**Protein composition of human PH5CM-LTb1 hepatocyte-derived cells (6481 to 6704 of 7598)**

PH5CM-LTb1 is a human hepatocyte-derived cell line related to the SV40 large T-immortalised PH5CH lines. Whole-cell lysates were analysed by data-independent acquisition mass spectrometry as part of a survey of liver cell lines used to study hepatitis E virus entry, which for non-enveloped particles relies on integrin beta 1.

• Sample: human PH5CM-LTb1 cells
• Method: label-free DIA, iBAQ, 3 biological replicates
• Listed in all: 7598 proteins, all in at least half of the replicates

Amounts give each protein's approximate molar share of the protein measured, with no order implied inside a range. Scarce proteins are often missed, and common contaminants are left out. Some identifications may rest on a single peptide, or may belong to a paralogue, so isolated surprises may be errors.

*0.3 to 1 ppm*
ABHD5 [Q8WTS1]; ADAM15 [Q13444]; AGAP1 [Q9UPQ3]; AGO3 [Q9H9G7]; AGPAT3 [Q9NRZ7]; AKAP9 [Q99996]; AKIRIN2 [Q53H80]; ALG3 [Q92685]; AMBRA1 [Q9C0C7]; ANKRD50 [Q9ULJ7]; AP4B1 [Q9Y6B7]; APOL1 [O14791]; ARHGAP24 [Q8N264]; ARHGEF11 [O15085]; ARMC5 [Q96C12]; ARMH3 [Q5T2E6]; ARSA [P15289]; ASB3 [Q9Y575]; ASB6 [Q9NWX5]; ATAD3C [Q5T2N8]; ATF2 [P15336]; ATG14 [Q6ZNE5]; ATP4A [P20648]; ATRIP [Q8WXE1]; ATRN [O75882].
BRD1 [O95696]; C1GALT1C1 [Q96EU7]; CARD10 [Q9BWT7]; CARD16 [Q5EG05]; CCDC32 [Q9BV29]; CCND3 [P30281]; CCNE2 [O96020]; CCNL2 [Q96S94]; CCPG1 [Q9ULG6]; CDK18 [Q07002]; CENPE [Q02224]; CEP192 [Q8TEP8]; CHPF [Q8IZ52]; CLK3 [P49761]; CNOT8 [Q9UFF9]; CPQ [Q9Y646]; CRELD1 [Q96HD1]; CRTC3 [Q6UUV7]; CSPG4 [Q6UVK1]; CWF19L2 [Q2TBE0]; CYBC1 [Q9BQA9]; CYP1B1 [Q16678]; CYP2U1 [Q7Z449]; DAAM1 [Q9Y4D1]; DCAF15 [Q66K64].
DCUN1D4 [Q92564]; DENND6A [Q8IWF6]; DEPDC1B [Q8WUY9]; DGKZ [Q13574]; DHX32 [Q7L7V1]; DLG3 [Q92796]; DNAJC14 [Q6Y2X3]; DPP8 [Q6V1X1]; DYRK1A [Q13627]; E2F3 [O00716]; EFEMP1 [Q12805]; ELOVL1 [Q9BW60]; EMILIN1 [Q9Y6C2]; EPC2 [Q52LR7]; ERN1 [O75460]; FAM171A2 [A8MVW0]; FAM193A [P78312]; FAM234A [Q9H0X4]; FARP2 [O94887]; FBXL20 [Q96IG2]; FBXO42 [Q6P3S6]; FCHSD2 [O94868]; FGD6 [Q6ZV73]; FIRRM [Q9NSG2]; FKRP [Q9H9S5].
FOXO1 [Q12778]; FOXO3B [A0A2Z4LIS9]; FRAS1 [Q86XX4]; FRK [P42685]; FRMD4A [Q9P2Q2]; GATA6 [Q92908]; GGT7 [Q9UJ14]; GNB4 [Q9HAV0]; GRB14 [Q14449]; GTPBP2 [Q9BX10]; H2BC12L [P57053]; HDAC4 [P56524]; IFIH1 [Q9BYX4]; IFNGR1 [P15260]; IFT56 [A0AVF1]; IL17RA [Q96F46]; IL1RAP [Q9NPH3]; INPP5A [Q14642]; INPP5B [P32019]; INPP5F [Q9Y2H2]; INSR [P06213]; IRAK2 [O43187]; IRAK4 [Q9NWZ3]; JPH2 [Q9BR39]; KANSL1 [Q7Z3B3].
KCNAB2 [Q13303]; KDELR3 [O43731]; KDM4A [O75164]; KHNYN [O15037]; KIF13A [Q9H1H9]; KLF3 [P57682]; KLHDC3 [Q9BQ90]; KLHL42 [Q9P2K6]; LAMB2 [P55268]; LDAF1 [Q96B96]; LDOC1 [O95751]; LMBRD2 [Q68DH5]; LRP1 [Q07954]; LRRC8D [Q7L1W4]; LZTR1 [Q8N653]; MAGED4 [Q96JG8]; MAP3K4 [Q9Y6R4]; MAPKAP1 [Q9BPZ7]; MAPKAPK3 [Q16644]; MAZ [P56270]; MECR [Q9BV79]; METTL17 [Q9H7H0]; MGA [Q8IWI9]; MICA [Q29983]; MOCOS [Q96EN8].
MPC1 [Q9Y5U8]; MPLKIP [Q8TAP9]; MRC2 [Q9UBG0]; MTFMT [Q96DP5]; MTIF3 [Q9H2K0]; MTURN [Q8N3F0]; MYCBP2 [O75592]; MYORG [Q6NSJ0]; N4BP1 [O75113]; NCKAP5L [Q9HCH0]; NEIL3 [Q8TAT5]; NEK1 [Q96PY6]; NIBAN1 [Q9BZQ8]; NOCT [Q9UK39]; NRBP2 [Q9NSY0]; NSMAF [Q92636]; OGFRL1 [Q5TC84]; OLFML3 [Q9NRN5]; PCNT [O95613]; PDE4DIP [Q5VU43]; PDK2 [Q15119]; PEAK1 [Q9H792]; PEX7 [O00628]; PHACTR2 [O75167]; PIBF1 [Q8WXW3].
PKD2 [Q13563]; PKNOX1 [P55347]; PLCH1 [Q4KWH8]; PLEKHF1 [Q96S99]; PLTP [P55058]; POLD4 [Q9HCU8]; PPP2R2D [Q66LE6]; PPP6R2 [O75170]; PRELID3B [Q9Y3B1]; PRKD2 [Q9BZL6]; PRKD3 [O94806]; PTEN [P60484]; PTPRM [P28827]; PUSL1 [Q8N0Z8]; RAB3A [P20336]; RASA2 [Q15283]; RBFA [Q8N0V3]; RBM47 [A0AV96]; REEP3 [Q6NUK4]; REPIN1 [Q9BWE0]; RGL2 [O15211]; RGP1 [Q92546]; RNF123 [Q5XPI4]; RNF216 [Q9NWF9]; RYR3 [Q15413].
SBF1 [O95248]; SECISBP2 [Q96T21]; SEMA4C [Q9C0C4]; SENP2 [Q9HC62]; SETDB1 [Q15047]; SGK3 [Q96BR1]; SHANK2 [Q9UPX8]; SLC15A4 [Q8N697]; SLC22A9 [Q8IVM8]; SLC25A46 [Q96AG3]; SLC30A6 [Q6NXT4]; SLC41A3 [Q96GZ6]; SNX16 [P57768]; SNX18 [Q96RF0]; SNX30 [Q5VWJ9]; STS [P08842]; SULT1C2 [O00338]; SYTL4 [Q96C24]; TAMM41 [Q96BW9]; TAPBPL [Q9BX59]; TBC1D2 [Q9BYX2]; THEMIS2 [Q5TEJ8]; THNSL1 [Q8IYQ7]; TM7SF3 [Q9NS93]; TMED3 [Q9Y3Q3].
TMEM132A [Q24JP5]; TMEM40 [Q8WWA1]; TMPPE [Q6ZT21]; TMPRSS9 [Q7Z410]; TOP3B [O95985]; TOPORS [Q9NS56]; TPD52L1 [Q16890]; TPST1 [O60507]; TRAPPC9 [Q96Q05]; TRDN [Q13061]; TRIM23 [P36406]; TRIM38 [O00635]; TRIM41 [Q8WV44]; UBXN2A [P68543]; UBXN8 [O00124]; VEZT [Q9HBM0]; WDFY2 [Q96P53]; WIPI1 [Q5MNZ9]; XYLB [O75191]; YBEY [P58557]; ZBTB2 [Q8N680]; ZBTB33 [Q86T24]; ZNF439 [Q8NDP4]; ZSWIM8 [A7E2V4].